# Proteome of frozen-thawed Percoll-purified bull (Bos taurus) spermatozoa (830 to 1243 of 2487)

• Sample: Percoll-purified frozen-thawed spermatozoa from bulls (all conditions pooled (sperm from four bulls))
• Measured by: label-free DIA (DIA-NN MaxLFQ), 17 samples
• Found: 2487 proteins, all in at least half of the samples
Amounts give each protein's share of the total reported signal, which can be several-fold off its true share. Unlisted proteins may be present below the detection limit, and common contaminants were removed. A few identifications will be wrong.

Symbol	Protein id	Name	Abundance (ppm)	Seen in
NIPSNAP2	Q3SWX4	Glioblastoma amplified sequence	78	17/17
SPMAP1	E1BC62	Sperm microtubule associated protein 1	78	17/17
KLHL10	F1MBZ1	Kelch-like protein 10	78	17/17
PRXL2B	Q58CY6	Prostamide/prostaglandin F synthase	78	17/17
FABP5	P55052	Fatty acid-binding protein 5	78	17/17
PMPCB	Q3SZ71	Mitochondrial-processing peptidase subunit beta	78	17/17
DSTN	Q5E9D5	Destrin	78	17/17
LETMD1	A3KN46	LETM1 domain-containing protein 1	78	17/17
DMAC2L	P22027	ATP synthase subunit s, mitochondrial	78	17/17
KLHDC9	E1BN42	Kelch domain-containing protein 9	78	17/17
TIMM17B	Q2HJE9	Mitochondrial import inner membrane translocase subunit Tim17-B	78	17/17
TSNAXIP1	E1BLA2	Translin associated factor X interacting protein 1	78	17/17
SRR	A0JNI4	Serine racemase	77	17/17
DDX5	A0A3Q1M155	Probable ATP-dependent RNA helicase DDX5	77	17/17
DTYMK	F1MJB1	dTMP kinase	77	17/17
RAB33B	A4FUD7	small monomeric GTPase	77	16/17
TEX26	A0A3Q1N5T8		77	17/17
PRKX	F1N591		77	17/17
H2BC12/H2BC15	Q2M2T1	Histone H2B type 1-K	76	17/17
CRYZ	O97764	Zeta-crystallin	76	17/17
CIMIP4	Q32LI7	Ciliary microtubule inner protein 4	76	17/17
STYXL1	A7MBF3	STYXL1 protein	76	17/17
DYNLT1	P63171	Dynein light chain Tctex-type 1	76	17/17
EFCAB3	Q2T9P0	EF-hand calcium-binding domain-containing protein 3	76	17/17
ARIH2	E1B8R6	RBR-type E3 ubiquitin transferase	76	17/17
CDO1	Q3SZU4	Cysteine dioxygenase type 1	75	17/17
ASAH1	Q17QB3	Acid ceramidase	75	17/17
FAM136A	Q2HJI3	Protein FAM136A	74	17/17
CSNK1G2	A7MB90	non-specific serine/threonine protein kinase	74	17/17
SPATA6L	A0A3Q1M887	Spermatosis associated 6 like	74	17/17
CST6	Q5DPW9	Cystatin E/M	74	17/17
PPP1CB	Q3SWW9	Serine/threonine-protein phosphatase PP1-beta catalytic subunit	74	17/17
SPMIP11	A0A3Q1MT14	Sperm microtubule inner protein 11	74	17/17
C17H5orf52	E1BKK8	Chromosome 17 C5orf52 homolog	74	17/17
A0A3Q1ME15	A0A3Q1ME15		73	17/17
ATP2A1	Q0VCY0	Sarcoplasmic/endoplasmic reticulum calcium ATPase 1	73	17/17
DNAJB8	E1BNC7	DnaJ heat shock protein family (Hsp40) member B8	73	17/17
NUP155	A0A3Q1M9F3	Nuclear pore complex protein Nup155	73	17/17
ISOC2	Q32KX0	Isochorismatase domain-containing protein 2	73	16/17
SPEF2	V9VJQ3	Sperm flagella 2 protein	73	17/17
PMFBP1	F1MT15	Polyamine modulated factor 1 binding protein 1	72	17/17
PSMD14	Q17QP9	26S proteasome non-ATPase regulatory subunit 14	72	17/17
C22H3orf20	G3MWL0		72	17/17
LOC514189	A0A3Q1LUL6		72	17/17
LEMD1	Q32LF4	LEM domain containing 1	72	17/17
EFR3A	F1MLD7	Protein EFR3 homolog A	72	17/17
RPIA	Q3T186	Ribose-5-phosphate isomerase	72	17/17
WARS2	Q3T099	Tryptophan--tRNA ligase, mitochondrial	71	17/17
SPATA7	A0A3Q1MV04	Spermatosis associated 7	71	17/17
PSMC1	A4FUZ3	26S proteasome regulatory subunit 4	71	17/17
SEC11A	P67810	Signal peptidase complex catalytic subunit SEC11A	71	17/17
L2HGDH	A7MBI3	L-2-hydroxyglutarate dehydrogenase, mitochondrial	71	17/17
SAXO5	E1BDE1	Stabilizer of axonemal microtubules 5	71	17/17
DNAJA4	F1N6Q0	DnaJ heat shock protein family (Hsp40) member A4	71	17/17
DYNLT2B	Q32P71	Dynein light chain Tctex-type protein 2B	71	17/17
SPICE1	F1MJU0	Cilia- and flagella-associated protein 44	70	17/17
RAE1	Q5E9A4	mRNA export factor	70	17/17
MORN5	Q32LL6	MORN repeat-containing protein 5	70	17/17
DRC3	A0A3Q1MEH8	Dynein regulatory complex subunit 3	70	17/17
DNAJC19	Q3ZBN8	Mitochondrial import inner membrane translocase subunit TIM14	70	17/17
NUP210	F1MPW7	Nucleoporin 210	70	17/17
PMPCA	Q0P5M8	Mitochondrial-processing peptidase subunit alpha	69	17/17
CFAP206	Q29RL1	Cilia- and flagella-associated protein 206	69	17/17
DNAJC5G	Q2T9P2	DnaJ (Hsp40) homolog, subfamily C, member 5 gamma	69	17/17
ESD	Q08E20	S-formylglutathione hydrolase	69	17/17
PITPNA	Q2HJ54	Phosphatidylinositol transfer protein alpha isoform	69	17/17
SLC25A41	Q0II44	Mitochondrial carrier protein SCaMC-3L	69	17/17
BPGM	Q3T014	Bisphosphoglycerate mutase	69	17/17
MIX23	A4FUI1	Protein MIX23	68	17/17
DYDC1	Q32LH1	DPY30 domain-containing protein 1	68	17/17
IQCG	Q2T9V2	Dynein regulatory complex protein 9	68	17/17
TTC29	A5PJE4	Tetratricopeptide repeat protein 29	68	17/17
QRICH2	G3N256	Glutamine rich 2	68	17/17
NDUFB8	Q02372	NADH dehydrogenase [ubiquinone] 1 beta subcomplex subunit 8, mitochondrial	68	17/17
EIF6	Q9TU47	Eukaryotic translation initiation factor 6	68	17/17
CIMAP1C	Q2KIH8	Protein CIMAP1C	68	17/17
CARS2	Q2KIF8	Cysteine--tRNA ligase, mitochondrial	67	17/17
ACLY	Q32PF2	ATP-citrate synthase	67	17/17
BAG5	Q2TA08	BAG family molecular chaperone regulator 5	67	17/17
NUTF2	Q32KP9	Nuclear transport factor 2	67	17/17
MICOS10	A0A3Q1NE13	MICOS complex subunit MIC10	67	17/17
AAAS	F6QCG0	Aladin	66	17/17
ATP5MK	Q3ZBI7	ATP synthase F(0) complex subunit k, mitochondrial	66	17/17
SLC6A16	F1MFB9	Solute carrier family 6 member 16	66	17/17
Q3SZB8	Q3SZB8	Histone H3.3C-like	66	17/17
ATP6V1B2	P31408	V-type proton ATPase subunit B, brain isoform	66	17/17
GLYCTK	Q2KJF7	Glycerate kinase	66	17/17
PSMB3	P33672	Proteasome subunit beta type-3	66	17/17
LOC100847151	E1BBM9	Disintegrin and metalloproteinase domain-containing protein 5-like	66	17/17
G3N1S7	G3N1S7		66	17/17
CETN1	Q32LE3	Centrin-1	65	17/17
DHRS11	Q3ZBV9	Dehydrogenase/reductase SDR family member 11	65	17/17
LPP	E1BMD6	LIM domain containing preferred translocation partner in lipoma	65	17/17
NIPSNAP1	Q0P5K8	Nipsnap homolog 1	65	17/17
QPCTL	Q0V8G3	Glutaminyl-peptide cyclotransferase-like protein	65	17/17
SNRPD1	Q3ZC10	Small nuclear ribonucleoprotein Sm D1	65	17/17
ITPRIPL1	F1MLM6		65	17/17
SLC25A40	Q0VCH6	Mitochondrial glutathione transporter SLC25A40	65	17/17
CUTC	H7BWV5	Copper homeostasis protein cutC homolog	65	17/17
LETM1	Q0VCA3	Mitochondrial proton/calcium exchanger protein	65	17/17
CYB5R3	P07514	NADH-cytochrome b5 reductase 3	65	17/17
ATP11C	F1N3G6	Phospholipid-transporting ATPase	65	17/17
SBDS	Q3SWZ6	Ribosome maturation protein SBDS	64	17/17
IQCA1L	F1MVL0	IQ motif containing with AAA domain 1 like	64	17/17
PAM16	F2Z4I9	Mitochondria-associated granulocyte macrophage CSF-signaling molecule	64	17/17
PHF7	G3N059	PHD finger protein 7	64	17/17
A0A3Q1M928	A0A3Q1M928		64	17/17
VWA8	F1MIM5	von Willebrand factor A domain-containing protein 8	63	17/17
ZMYND12	E1BDM7		63	17/17
TBATA	Q32KL8	Protein TBATA	63	17/17
PSMG1	Q0P5F2	Proteasome assembly chaperone 1	63	17/17
CBY2	A6QQS3	Protein chibby homolog 2	63	17/17
CARHSP1	Q2NKU4	Calcium regulated heat stable protein 1	63	17/17
LOC112445102	A0A3Q1LZ82		62	17/17
SPAG16	F1MQS5	Sperm associated antigen 16	62	17/17
RIIAD1	Q32PB2	RIIa domain-containing protein 1	62	17/17
PRSS55	E1BLW6	Serine protease 55	62	17/17
MTHFD1L	Q0VCR7	Monofunctional C1-tetrahydrofolate synthase, mitochondrial	62	17/17
ATP2B4	D3K0R6	Plasma membrane calcium-transporting ATPase 4	62	17/17
SPATA17	A0A3Q1LVL8	Spermatosis associated 17	61	17/17
LAMP2	A0A3Q1N8P4	Lysosome-associated membrane glycoprotein 2	61	17/17
LOC518224	A0A3Q1M765	Membrane cofactor protein	61	17/17
A0A3Q1LZY9	A0A3Q1LZY9		61	17/17
BHMT	Q5I597	Betaine--homocysteine S-methyltransferase 1	61	17/17
FBXW10B	A0A3Q1MIU6	F-box domain-containing protein	60	17/17
LACTB	P83095	Serine beta-lactamase-like protein LACTB, mitochondrial	60	17/17
LOC516442	F1MMY0	Patched domain-containing protein 3	60	17/17
CUL3	E1BIN5	Cullin-3	60	17/17
A0A3Q1ND33	A0A3Q1ND33		59	17/17
A0A3Q1M275	A0A3Q1M275		59	15/17
HIBCH	Q2HJ73	3-hydroxyisobutyryl-CoA hydrolase, mitochondrial	59	17/17
COASY	E1BEL9	Bifunctional coenzyme A synthase	59	17/17
LRRC34	F1MY93	Leucine rich repeat containing 34	59	17/17
TEX55	F1MMA3		59	17/17
G3MZ01	G3MZ01		59	17/17
LCN12	E1B9Y3	Lipocalin 12	59	17/17
SPCS2	E1BEI2	Signal peptidase complex subunit 2	58	17/17
JUP	Q8SPJ1	Junction plakoglobin	58	17/17
SH3GLB1	Q32LM0	Endophilin-B1	58	17/17
CFAP90	A0A3Q1LU45	Cilia and flagella associated protein 90	58	17/17
CFL1	Q5E9F7	Cofilin-1	58	15/17
TEX35	F1MB56	Testis expressed 35	58	17/17
LOC536660	F1N0B2	Phospholipid-transporting ATPase	58	17/17
MMAA	A6QQI8	MMAA protein	58	17/17
ENTPD1	O18956	Ectonucleoside triphosphate diphosphohydrolase 1	58	17/17
GALM	Q5EA79	Galactose mutarotase	58	17/17
NUP35	A5PJI3	Nucleoporin NUP53	58	17/17
SLC25A4	P02722	ADP/ATP translocase 1	57	17/17
CCDC88B	F1MVD6	Coiled-coil domain-containing protein 88B	57	17/17
ACOT2	A6QQA9	ACOT2 protein	57	17/17
HDHD3	Q5E9D6	Haloacid dehalogenase-like hydrolase domain-containing protein 3	57	17/17
ABHD11	Q3SZ73	sn-1-specific diacylglycerol lipase ABHD11	57	17/17
ELSPBP1	E1B9P4	Epididymal sperm-binding protein 1	57	17/17
MDH1B	A3KMX7	Putative malate dehydrogenase 1B	57	17/17
PISD	Q58DH2	Phosphatidylserine decarboxylase proenzyme, mitochondrial	57	17/17
TUBB1	E1BJK2	Tubulin beta chain	57	13/17
ATP6V1D	P39942	V-type proton ATPase subunit D	57	17/17
PDE6D	Q95142	Retinal rod rhodopsin-sensitive cGMP 3',5'-cyclic phosphodiesterase subunit delta	56	17/17
ANGEL2	A6H7I3	Protein angel homolog 2	56	17/17
A0A3Q1LW67	A0A3Q1LW67		56	17/17
PPP2R5A	A2VDZ0	Serine/threonine-protein phosphatase 2A 56 kDa regulatory subunit	56	17/17
PPP2CA/PPP2CB	P67774	Serine/threonine-protein phosphatase 2A catalytic subunit alpha isoform	56	17/17
BBOF1	F1N7L8	Basal body-orientation factor 1	56	17/17
spadh2	Q4R0H2	Spermadhesin 2	56	17/17
NUP98	E1BCV4	Nuclear pore complex protein Nup98-Nup96	56	17/17
ARHGDIA	P19803	Rho GDP-dissociation inhibitor 1	55	17/17
DCDC2C	A0A3Q1LTJ2	Doublecortin domain-containing protein 2C	55	17/17
PA2G4	Q3ZBH5	Proliferation-associated protein 2G4	55	17/17
NPEPPS	E1BP91	Aminopeptidase	55	17/17
STPG1	A6QQ60	O(6)-methylguanine-induced apoptosis 2	55	17/17
SAMD15	G3N2M8	Sterile alpha motif domain containing 15	55	17/17
COPS4	Q3SZA0	COP9 signalosome complex subunit 4	55	17/17
ALDH6A1	Q07536	Methylmalonate-semialdehyde/malonate-semialdehyde dehydrogenase [acylating], mitochondrial	55	17/17
CKLF	E1BFF7		55	17/17
CMTM2	Q32LC5	CKLF-like MARVEL transmembrane domain containing 2	55	17/17
PTRH2	Q3ZBL5	Peptidyl-tRNA hydrolase 2, mitochondrial	55	15/17
C26H10orf120	F1N4X9	Chromosome 26 C10orf120 homolog	55	17/17
CCT6A	Q3MHL7	T-complex protein 1 subunit zeta	55	17/17
YOD1	Q05B57	Ubiquitin thioesterase OTU1	54	17/17
SKP1	Q3ZCF3	S-phase kinase-associated protein 1	54	17/17
SPMIP2	Q2KIR0	Protein SPMIP2	54	17/17
NADK2	A0A3Q1MUI7	NAD kinase 2, mitochondrial	54	17/17
LRRC71	E1BDU2	Leucine rich repeat containing 71	54	17/17
GFER	E1BF52	Sulfhydryl oxidase	54	17/17
ARPC4	Q148J6	Actin-related protein 2/3 complex subunit 4	54	17/17
SLC25A11	P22292	Mitochondrial 2-oxoglutarate/malate carrier protein	53	17/17
NUP54	Q24K19	54 kDa nucleoporin	53	17/17
CFAP251	E1BJ01	Cilia- and flagella-associated protein 251	53	17/17
IQGAP1	F1MC48	Ras GTPase-activating-like protein IQGAP1	53	11/17
ATP2A2	A0A3Q1M9U0		53	17/17
NCSTN	A0A3Q1MDC6	Nicastrin	53	17/17
PRSS58	Q32LI2	Probable inactive serine protease 58	53	17/17
TMEM65	Q0VCH8	Transmembrane protein 65	53	17/17
F1MJB9	F1MJB9	Fibronectin type-II domain-containing protein	53	14/17
LRRC51	Q5EAD8	Leucine-rich repeat-containing protein 51	53	17/17
SPATA24	E1BFN4	Spermatosis associated 24	53	17/17
CP	F1N076	ferroxidase	53	17/17
CBR4	A4IFA7	3-oxoacyl-[acyl-carrier-protein] reductase	52	17/17
SNAP23	Q2T9M8	Synaptosomal-associated protein	52	17/17
WDR77	Q5E9I7	Methylosome protein WDR77	52	17/17
RAB1B	Q2HJH2	Ras-related protein Rab-1B	52	17/17
ACTR2	A7MB62	Actin-related protein 2	52	17/17
AKR7A2	F1MZC0	Aldo-keto reductase family 7 member A2	52	17/17
C18H16orf78	Q2KIU4	Hypotheical protein LOC780820	52	17/17
SEC22B	A0A3Q1MMA1	Vesicle-trafficking protein SEC22b	52	17/17
BOLA1	Q3T138	BolA-like protein 1	52	17/17
BPHL	F1MFG7	Biphenyl hydrolase like	52	17/17
RPL15	Q5EAD6	Large ribosomal subunit protein eL15	52	17/17
CCDC42	A6QQM8	Coiled-coil domain-containing protein 42	52	17/17
E1BDB4	E1BDB4		52	17/17
PPP2R2A	A0A3Q1M3I6		51	17/17
CDC14B	A0A3Q1N5B2	protein-tyrosine-phosphatase	51	17/17
IL12B	P46282	Interleukin-12 subunit beta	51	17/17
YWHAG	P68252	14-3-3 protein gamma	51	17/17
GLUD1	P00366	Glutamate dehydrogenase 1, mitochondrial	51	17/17
TXNL1	F1MLV3		51	17/17
SPRYD4	A0A3Q1LQN6	SPRY domain-containing protein 4	51	17/17
FER	E1BNE0	Tyrosine-protein kinase	51	17/17
PPP1R7	Q3T0W4	Protein phosphatase 1 regulatory subunit 7	51	17/17
ATP6V1C1	P21282	V-type proton ATPase subunit C 1	51	17/17
FLT1	F1MDD9	receptor protein-tyrosine kinase	51	17/17
VPS29	Q3T0M0	Vacuolar protein sorting-associated protein 29	50	17/17
RDH14	Q17QW3	Retinol dehydrogenase 14	50	17/17
EFCAB10	A0A3Q1LQN3	EF-hand calcium binding domain 10	50	17/17
UBE2V1	Q3SZ52	Ubiquitin-conjugating enzyme E2 variant 1	50	17/17
CFAP69	E1BJW4	Cilia and flagella associated protein 69	50	17/17
LRGUK	E1BAV1	Leucine-rich repeat and guanylate kinase domain-containing protein	50	17/17
PPM1B	O62830	Protein phosphatase 1B	50	17/17
TMEM126A	Q32L86	Transmembrane protein 126A	50	17/17
FIS1	Q3T0I5	Mitochondrial fission 1 protein	50	17/17
NTMT1	Q2T9N3	N-terminal Xaa-Pro-Lys N-methyltransferase 1	50	17/17
MTX1	Q2TBS1	Metaxin-1	50	17/17
FAM170B	G3MZZ7	Family with sequence similarity 170 member B	50	17/17
CCDC27	A6QQ72	CCDC27 protein	49	17/17
LRP2BP	E1B9G6	LRP2-binding protein	49	17/17
G3N2F5	G3N2F5		49	17/17
PSMD8	Q3SYT7	26S proteasome non-ATPase regulatory subunit 8	49	17/17
TRAPPC3	A0A3Q1MRB3	Trafficking protein particle complex subunit	49	17/17
ARMC6	A6H718	Armadillo repeat-containing protein 6	49	17/17
LIPE	P16386	Hormone-sensitive lipase	49	17/17
PSMC6	Q2KIW6	26S proteasome regulatory subunit 10B	49	17/17
PIERCE2	A0A3Q1LFK7	Piercer of microtubule wall 2 protein	49	17/17
NSF	A0A3Q1MR04	Vesicle-fusing ATPase	49	17/17
REEP6	Q32LG5	Receptor expression-enhancing protein 6	49	17/17
EIF4A1	Q3SZ54	Eukaryotic initiation factor 4A-I	49	17/17
PPM1A	O62829	Protein phosphatase 1A	48	17/17
GLIPR1L2	E1B7A4	GLIPR1 like 2	48	17/17
STPG3	A0A3Q1LNL4	Sperm-tail PG-rich repeat containing 3	48	17/17
NDUFAF2	Q32P65	NADH dehydrogenase [ubiquinone] 1 alpha subcomplex assembly factor 2	48	17/17
NUP188	F1N6B6	Nucleoporin NUP188	48	17/17
PSMD11	Q2KI42	26S proteasome non-ATPase regulatory subunit 11	48	17/17
TBC1D21	F1MK40	TBC1 domain family member 21	48	17/17
RAB18	Q0IIG8	Ras-related protein Rab-18	48	17/17
PSME3	E1BM26	Proteasome activator subunit 3	48	17/17
PSMD3	Q2KJ46	26S proteasome non-ATPase regulatory subunit 3	48	17/17
CCDC7	A0A3Q1M9R8	Coiled-coil domain containing 7	47	17/17
SERPINA3-5	A2I7N1	Serpin A3-5	47	16/17
CFAP184	A6QPC4	CCDC96 protein	47	17/17
CMAS	Q3SZM5	N-acylneuraminate cytidylyltransferase	47	17/17
ACSS3	A7MB45	Acyl-CoA synthetase short-chain family member 3, mitochondrial	47	17/17
PGM1	Q08DP0	Phosphoglucomutase-1	47	17/17
UCHL3	Q2TBG8	Ubiquitin carboxyl-terminal hydrolase isozyme L3	47	17/17
PFN1	P02584	Profilin-1	47	17/17
OPLAH	Q75WB5	5-oxoprolinase	47	17/17
PRDX6	O77834	Peroxiredoxin-6	47	17/17
MAIP1	A3KN05	m-AAA protease-interacting protein 1, mitochondrial	46	17/17
EEF1G	Q3SZV3	Elongation factor 1-gamma	46	17/17
CFAP99	A0A3Q1M0E2		46	17/17
PPIA	P62935	Peptidyl-prolyl cis-trans isomerase A	46	17/17
H2AZ1/H2AZ2	P0C0S4	Histone H2A.Z	46	17/17
GARIN5A	Q32L49	Golgi-associated RAB2 interactor protein 5A	46	17/17
COX7C	P00430	Cytochrome c oxidase subunit 7C, mitochondrial	46	17/17
GRK3	P26818	G protein-coupled receptor kinase 3	46	17/17
TCEB2	Q3SZ32	Elongin-B	46	17/17
CFAP100	A0A3Q1MG30	Cilia and flagella associated protein 100	46	17/17
VDAC1	P45879	Non-selective voltage-gated ion channel VDAC1	46	17/17
NUP58	A5D7B3	NUPL1 protein	46	17/17
MGAT4D	F1N4R7	MGAT4 family member D	46	17/17
RANBP17	F1MT40	RAN binding protein 17	46	17/17
LCMT1	Q3T0H0	Leucine carboxyl methyltransferase 1	46	17/17
ELOC	Q2KII4	Elongin-C	46	17/17
IL12A	P54349	Interleukin-12 subunit alpha	45	17/17
MCTS1	Q2KIE4	Malignant T-cell-amplified sequence 1	45	14/17
NUP205	A0A3Q1N4S4	Nucleoporin 205	45	17/17
TEX47	F1MDK7	Testis expressed 47	45	17/17
CLTC	P49951	Clathrin heavy chain 1	45	17/17
ALDH18A1	Q2KJH7	Delta-1-pyrroline-5-carboxylate synthase	45	17/17
PGD	A0A3S5ZPM3	6-phosphogluconate dehydrogenase, decarboxylating	45	17/17
LOC100297222	A0A3Q1LKW5		45	16/17
ANXA5	P81287	Annexin A5	45	16/17
ARF6	G3N3N1		45	17/17
PLCD4	P21671	1-phosphatidylinositol 4,5-bisphosphate phosphodiesterase delta-4	45	17/17
SURF1	A0A3Q1MQS6	SURF1-like protein	45	17/17
TMCO2	Q2NKV5	Transmembrane and coiled-coil domain-containing protein 2	45	17/17
SPACA7	A0A3Q1LQG1	Sperm acrosome associated 7	45	16/17
SERPINB6	O02739	Serpin B6	45	17/17
COA1	A0A3Q1MBM6	Cytochrome c oxidase assembly factor 1	45	17/17
TBC1D2B	F1MC26	TBC1 domain family member 2B	45	16/17
RSPH10B	Q1JPG1	Radial spoke head 10 homolog B	45	17/17
TMEM205	Q32L10	Transmembrane protein 205	45	17/17
DIABLO	Q2NL36	Diablo IAP-binding mitochondrial protein	45	17/17
PSMC5	P62194	26S proteasome regulatory subunit 8	45	17/17
USP50	E1BF60	Ubiquitin carboxyl-terminal hydrolase 50	44	17/17
GSR	E1BKZ1	Glutathione reductase	44	17/17
CFAP276	E1B9I5	Cilia- and flagella-associated protein 276	44	17/17
RPL35	Q3MHM7	Large ribosomal subunit protein uL29	44	17/17
LOC777692	A0A3Q1MS59		44	17/17
PSMC3	F1MWE0	Proteasome 26S subunit, ATPase 3	44	17/17
ARMH1	A7MBF6	Armadillo-like helical domain containing protein 1	44	17/17
ATF6	F1MDD8	Activating transcription factor 6	44	17/17
SLC25A5	Q8SQH5	ADP/ATP translocase 2	44	15/17
ATAD1	F6QV99	Outer mitochondrial transmembrane helix translocase	44	17/17
PSME4	F1MKX4	Proteasome activator complex subunit 4	43	17/17
NPPC	P55206	C-type natriuretic peptide	43	17/17
PMM2	Q3SZJ9	Phosphomannomutase 2	43	17/17
LZTFL1	Q3ZBL4	Leucine zipper transcription factor-like protein 1	43	17/17
CAPNS1	P13135	Calpain small subunit 1	43	17/17
CENPA	P49449	Histone H3-like centromeric protein A	43	17/17
SPMIP1	G3X8G1	Sperm microtubule inner protein 1	43	17/17
MTCH1	A7YY65	Mitochondrial carrier homolog 1	43	17/17
LOC100125949	F1N3X1	IQ motif containing F5	43	17/17
ECI1	F1MTT7	Enoyl-CoA delta isomerase 1, mitochondrial	43	17/17
TSSK3	F1MG29	Testis-specific serine/threonine-protein kinase 3	43	17/17
TXNRD1	O62768	Thioredoxin reductase 1, cytoplasmic	43	17/17
LIG3	F1MQY1	DNA ligase	43	17/17
SPATC1L	Q2TBG1	Chromosome 21 open reading frame 56 ortholog	43	17/17
TUFM	P49410	Elongation factor Tu, mitochondrial	43	17/17
USP7	F1N556	Ubiquitin carboxyl-terminal hydrolase 7	43	17/17
NSFL1C	Q3SZC4	NSFL1 cofactor p47	43	17/17
PRDX1	Q5E947	Peroxiredoxin-1	43	17/17
DCTN3	Q0P5A1	Dynactin subunit 3	43	17/17
PGS1	Q2KJ28	CDP-diacylglycerol--glycerol-3-phosphate 3-phosphatidyltransferase, mitochondrial	42	17/17
ARMC10	A0A3Q1MK64	Armadillo repeat containing 10	42	17/17
VTA1	Q32L63	Vacuolar protein sorting-associated protein VTA1 homolog	42	17/17
CPPED1	Q58DC0	Serine/threonine-protein phosphatase CPPED1	42	17/17
AIFM1	E1BJA2	Apoptosis-inducing factor 1, mitochondrial	42	17/17
GAA	Q9MYM4	Lysosomal alpha-glucosidase	42	17/17
EEF2	Q3SYU2	Elongation factor 2	42	17/17
ANKAR	E1BP58	Ankyrin and armadillo repeat containing	42	17/17
UQCC2	Q3SZ13	Ubiquinol-cytochrome c reductase complex assembly factor 2	42	17/17
SLFNL1	F1MY69	Schlafen like 1	42	17/17
RNF138	Q32LN5	E3 ubiquitin-protein ligase RNF138	42	17/17
SMPD4	F1MBU2	Sphingomyelin phosphodiesterase 4	42	17/17
MAOA	P21398	Amine oxidase [flavin-containing] A	41	17/17
QDPR	Q3T0Z7	Dihydropteridine reductase	41	17/17
RAB10	A6QLS9	small monomeric GTPase	41	17/17
HDDC2	Q0P565	5'-deoxynucleotidase HDDC2	41	17/17
SPATA4	Q3SZH4	Spermatogenesis-associated protein 4	41	17/17
FLNB	A0A3Q1MQ34	Filamin B	41	17/17
ADPRS	Q3SYV9	ADP-ribosylhydrolase ARH3	41	17/17
RPL7	Q58DT1	Large ribosomal subunit protein uL30	41	17/17
HMOX2	F1MTY9	heme oxygenase (biliverdin-producing)	41	17/17
TPT1	Q5E984	Translationally-controlled tumor protein	41	17/17
RAB8A	A4FV54	Ras-related protein Rab-8A	41	17/17
ATP5PF	P02721	ATP synthase peripheral stalk subunit F6, mitochondrial	41	17/17
VPS13A	G3MY78	Vacuolar protein sorting 13 homolog A	41	17/17
LOC526787	F6R1T4	Uncharacterized protein	41	17/17
SH3D21	F1MWB6	SH3 domain containing 21	41	17/17
CDC37	Q5EAC6	Hsp90 co-chaperone Cdc37	41	17/17
CIMIP6	A6QQL5	Ciliary microtubule inner protein 6	41	17/17
DCAF7	Q32L87	DDB1- and CUL4-associated factor 7	40	17/17
TARS2	F1MX06	Probable threonine--tRNA ligase, cytoplasmic	40	17/17
TUBB2A	E1BJB1	Tubulin beta chain	40	17/17
GET4	Q0P5I8	Golgi to ER traffic protein 4 homolog	40	16/17
AKR1E2	A0A3Q1NLD8		40	17/17
HDHD2	Q3ZCH9	Haloacid dehalogenase-like hydrolase domain-containing protein 2	40	17/17
NME1-1/NME1-2	P52174	Nucleoside diphosphate kinase A 1	40	17/17
CNDP2	Q3ZC84	Cytosolic non-specific dipeptidase	40	17/17
SLC26A8	A6QNW6	Testis anion transporter 1	40	17/17
HDHD5	F1N6K5	Haloacid dehalogenase-like hydrolase domain-containing 5	39	17/17
DKKL1	Q2YDK6	Dickkopf like acrosomal protein 1	39	17/17
PDCD6	A0A3Q1M978	Programmed cell death 6	39	17/17
DEFB10	P46168	Beta-defensin 10	39	14/17
ZC2HC1B	Q32KN7	Zinc finger C2HC domain-containing protein 1B	39	17/17
ATIC	Q0VCK0	Bifunctional purine biosynthesis protein ATIC	39	17/17
CCDC83	Q2TA00	Coiled-coil domain-containing protein 83	39	17/17
PDE10A	A0A3Q1MW13	Phosphodiesterase	39	17/17
LOC614914	A0A3Q1M658		38	17/17
IVD	Q3SZI8	Isovaleryl-CoA dehydrogenase, mitochondrial	38	17/17
LACTB2	Q1LZ83	Endoribonuclease LACTB2	38	17/17
PARL	Q2KHV4	Presenilin-associated rhomboid-like protein, mitochondrial	38	17/17
ATP6V1G1	P79251	V-type proton ATPase subunit G 1	38	17/17
MT-ND2	P03892	NADH-ubiquinone oxidoreductase chain 2	38	17/17
CCDC90B	A6QPA1	CCDC90B protein	38	13/17
SAR1A	Q3T0D7	Small COPII coat GTPase SAR1A	38	17/17
SYNJ2BP	Q3T0C9	Synaptojanin-2-binding protein	38	13/17
GPR179	E1B9D3	G protein-coupled receptor 179	38	13/17
MCCC2	E1BPP6	Methylcrotonoyl-CoA carboxylase beta chain, mitochondrial	38	17/17
SMIM20	F1MDB2	Small integral membrane protein 20	38	17/17
PPP4C	A6H772	Serine/threonine-protein phosphatase 4 catalytic subunit	38	17/17
CFAP119	F1MZI0	Cilia and flagella associated protein 119	37	17/17
PPIB	P80311	Peptidyl-prolyl cis-trans isomerase B	37	17/17
CCDC38	F1MCS6	Coiled-coil domain containing 38	37	17/17
CIAPIN1	Q5EAC7	Anamorsin	37	17/17
SLC25A35	Q58DS3	Solute carrier family 25 member 35	37	17/17
BCL2L13	F1MNK0	BCL2 like 13	37	17/17
MLYCD	A5PJC5	Malonyl-CoA decarboxylase, mitochondrial	37	17/17
CFAP299	Q2YDG2	Cilia- and flagella-associated protein 299	37	17/17
CCDC166	G3MXG2	Coiled-coil domain containing 166	37	17/17
SPOCK1	Q17QR9	Testican-3	37	17/17
BRI3BP	A5PJF5	BRI3BP protein	37	17/17
LOC516849	F1MP29	Phospholipid-transporting ATPase	37	17/17
CD9	P30932	CD9 antigen	37	17/17
IQCA1	F1N7C8	IQ motif containing with AAA domain 1	37	17/17
LDHB	Q5E9B1	L-lactate dehydrogenase B chain	37	17/17
CCDC146	A0A3Q1MCL2	Coiled-coil domain containing 146	36	17/17
PAM	P10731	Peptidyl-glycine alpha-amidating monooxygenase	36	17/17
PSMD2	P56701	26S proteasome non-ATPase regulatory subunit 2	36	17/17
GOT1L1	Q2T9S8	Putative aspartate aminotransferase, cytoplasmic 2	36	17/17
AAMDC	Q32PA8	Mth938 domain-containing protein	36	17/17
PRKCD	F1MZX0		36	17/17
PTRHD1	Q3SZ85	Putative peptidyl-tRNA hydrolase PTRHD1	36	17/17
CPA5	A0A3Q1M5L4	Carboxypeptidase A1	36	17/17
TXNRD3	F1MBL2		36	17/17